# Pseudomonas putida KT2440 isoprenol-producing strain: CRISPRi knockdown of PP_0751 and PP_2136 versus control strain

Isoprenol-producing Pseudomonas putida KT2440 strains were built with CRISPR interference arrays, in which dead Cas9 guided by RNAs represses transcription of chosen genes. This strain targets PP_0751 (malate:quinone oxidoreductase, mqo1) and PP_2136, which encodes FadB, the multifunctional enzyme of fatty acid beta-oxidation that forms an operon with the thiolase FadA. It is compared with the control strain of the same screening round.

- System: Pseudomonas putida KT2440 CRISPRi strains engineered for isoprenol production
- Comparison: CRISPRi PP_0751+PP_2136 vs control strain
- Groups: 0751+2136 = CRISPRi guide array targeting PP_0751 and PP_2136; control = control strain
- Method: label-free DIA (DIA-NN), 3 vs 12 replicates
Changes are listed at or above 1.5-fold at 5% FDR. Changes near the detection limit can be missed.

Of 1837 proteins tested, 19 were higher and 58 lower in “0751+2136” than in “control”.

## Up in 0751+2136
- fadH 2,4-dienoyl-CoA reductase: 8.2x, 3/3 agree
- PP_3924 SCP2 domain-containing protein: 5.5x, 3/3 agree
- PP_3923 Phosphoglycerate mutase: 3.8x, 3/3 agree
- phnW 2-aminoethylphosphonate--pyruvate transaminase: 2.8x, 3/3 agree
- PP_0368 Acyl-CoA dehydrogenase: 2.6x, 3/3 agree
- PP_2144 Transcriptional regulator, TetR family: 2.4x, 3/3 agree
- PP_2793 Acyl-CoA dehydrogenase family protein: 2.3x, 3/3 agree
- PP_0262 Thioesterase putative domain-containing protein: 2.2x, 3/3 agree
- phnX Phosphonoacetaldehyde hydrolase: 2.1x, 3/3 agree
- plpB NLPA lipoprotein: 2x, 3/3 agree
- oprG Outer membrane protein OprG: 2x, 3/3 agree
- PP_2792 DUF6285 domain-containing protein: 1.9x, 3/3 agree
- PP_4817 MaoC domain protein: 1.9x, 3/3 agree
- proC Pyrroline-5-carboxylate reductase: 1.8x, 3/3 agree
- PP_4203 Electron transfer flavoprotein-ubiquinone oxidoreductase: 1.8x, 3/3 agree
- pycB Pyruvate carboxylase subunit B: 1.7x, 3/3 agree
- pycA Pyruvate carboxylase subunit A: 1.7x, 3/3 agree
- PP_4315 Enzyme: 1.6x, 3/3 agree
- PP_4310 Hydantoin racemase: 1.5x, 3/3 agree

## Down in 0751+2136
- fadA 3-ketoacyl-CoA thiolase: 17x, 3/3 agree
- fadB Fatty acid oxidation complex subunit alpha: 11x, 3/3 agree
- PP_2942 Response regulator: 8.1x, 2/2 agree
- aldB-II Aldehyde dehydrogenase: 7.9x, 3/3 agree
- PP_2663 GfdT protein: 5.5x, 2/2 agree
- PP_0375 Prolyl oligopeptidase family protein: 5.3x, 2/2 agree
- PP_4521 Aerotaxis receptor: 4.6x, 2/2 agree
- pedE Quinoprotein alcohol dehydrogenase PedE: 4.4x, 3/3 agree
- PP_0763 Medium-chain-fatty-acid CoA ligase: 4.2x, 3/3 agree
- PP_4856 Bacterioferritin: 3.9x, 3/3 agree
- dadA2 D-amino acid dehydrogenase 2: 3.6x, 3/3 agree
- PP_3431 D-lactate dehydratase: 3.6x, 3/3 agree
- acnA-I Aconitate hydratase: 3.2x, 3/3 agree
- aceA Isocitrate lyase: 3x, 3/3 agree
- pqqC Pyrroloquinoline-quinone synthase: 2.9x, 3/3 agree
- PP_1013 histidine kinase: 2.9x, 3/3 agree
- fusB Elongation factor G 2: 2.8x, 3/3 agree
- mmsB 3-hydroxyisobutyrate dehydrogenase: 2.6x, 3/3 agree
- PP_0550 NAD(P)-binding domain-containing protein: 2.6x, 3/3 agree
- pqqE PqqA peptide cyclase: 2.5x, 3/3 agree
- kgtP Alpha-ketoglutarate permease: 2.5x, 3/3 agree
- PP_3316 Chaperone-associated ATPase: 2.5x, 3/3 agree
- eutB Ethanolamine ammonia-lyase large subunit: 2.5x, 3/3 agree
- fdoG Formate dehydrogenase-O major subunit: 2.4x, 3/3 agree
- PP_0765 Adhesin: 2.4x, 3/3 agree
- pqqB Coenzyme PQQ synthesis protein B: 2.4x, 3/3 agree
- ypfJ Zinc metalloprotease: 2.3x, 3/3 agree
- mqo1 Probable malate:quinone oxidoreductase 1: 2.3x, 3/3 agree
- PP_2016 DUF2797 domain-containing protein: 2.3x, 3/3 agree
- PP_0576 Lipoprotein: 2.2x, 3/3 agree
- ygaU Regulator of murein cross-linking: 2.1x, 3/3 agree
- PP_2307 CHAD domain-containing protein: 2.1x, 3/3 agree
- algR Positive alginate biosynthesis regulatory protein: 2.1x, 3/3 agree
- hmgC Maleylacetoacetate isomerase: 2.1x, 3/3 agree
- mmsA-II methylmalonate-semialdehyde dehydrogenase (CoA acylating): 2x, 3/3 agree
- katG Catalase-peroxidase: 2x, 3/3 agree
- chrR Quinone reductase: 1.9x, 3/3 agree
- PP_3611 Uncharacterized protein: 1.9x, 3/3 agree
- oxyR Hydrogen peroxide-inducible genes activator: 1.9x, 3/3 agree
- yeaG Protein kinase: 1.8x, 3/3 agree
- PP_0396 UPF0229 protein PP_0396: 1.8x, 3/3 agree
- accD Acetyl-coenzyme A carboxylase carboxyl transferase subunit beta: 1.8x, 3/3 agree
- ycgB Type IV piliation protein: 1.8x, 3/3 agree
- ppkB ADP/GDP-polyphosphate phosphotransferase: 1.8x, 3/3 agree
- PP_1502 OmpA family protein: 1.7x, 3/3 agree
- glgP Alpha-1,4 glucan phosphorylase: 1.7x, 3/3 agree
- PP_1389 Oxaloacetate decarboxylase: 1.7x, 3/3 agree
- PP_2189 DUF883 domain-containing protein: 1.6x, 3/3 agree
- yiaD OmpA/MotB domain-containing protein: 1.6x, 3/3 agree
- ptxD Phosphonate dehydrogenase: 1.6x, 3/3 agree
- PP_3128 Exopolysaccharide biosynthesis/transport protein: 1.5x, 3/3 agree
- ycfJ Regulator of flagellation: 1.5x, 3/3 agree
- PP_0886 DUF541 domain-containing protein: 1.5x, 3/3 agree

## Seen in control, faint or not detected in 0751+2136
- PP_1399 Heme utilization protein: 12/12 replicates
- PP_2662 Porin domain-containing protein: 11/12 replicates
- PP_2668 ABC efflux transporter, ATP-binding protein: 12/12 replicates
- PP_2678 Hydrolase: 10/12 replicates
- ycaC-I Hydrolase: 10/12 replicates

The beta-oxidation complex subunits fadA and fadB are the most strongly reduced proteins, as expected from a guide at the head of the fadBA operon. Other fatty acid degradation proteins rise, including the 2,4-dienoyl-CoA reductase fadH and the acyl-CoA dehydrogenase PP_0368, which may reflect compensation. mqo1 is lower, along with isocitrate lyase and PQQ-dependent alcohol oxidation proteins.